**rmlB – dTDP-glucose 4,6-dehydratase, Pseudomonas putida**

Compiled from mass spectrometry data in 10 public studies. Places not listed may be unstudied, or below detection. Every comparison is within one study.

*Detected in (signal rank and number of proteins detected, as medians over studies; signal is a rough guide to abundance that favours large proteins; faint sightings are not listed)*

* cultured cells	no. 350 of 1900 (10 studies, middle half 280 to 400)

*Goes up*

* CRISPRi of PP_0812, PP_0815 vs control strain — Pseudomonas putida KT2440 isoprenol-producing CRISPRi strains — 1.5x (n=3)
* CRISPRi of PP_0812, PP_4189 vs control strain — Pseudomonas putida KT2440 isoprenol-producing CRISPRi strains — 1.6x (n=3)

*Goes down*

* gacA deletion vs parent strain — engineered Pseudomonas putida KT2440 strain 2162 cells — 2x (n=4)
* acetate vs glucose as carbon source — Pseudomonas putida KT2440 wild-type strain cultures — 1.9x (n=3)
* 48 h vs 8 h in tubes — Pseudomonas putida KT2440 engineered strain 2595 — 1.7x (n=3)
* acetate-evolved clone vs parental strain, both grown in 100 mM acetate — genome-reduced Pseudomonas putida KT2440 SEM1.4 cells grown on acetate minimal medium — 2x (n=4)
* gacA E197K and fabB L77P double mutant vs parental strain, both grown in 100 mM acetate — genome-reduced Pseudomonas putida KT2440 SEM1.4 cells grown on acetate minimal medium — 2.4x (n=4)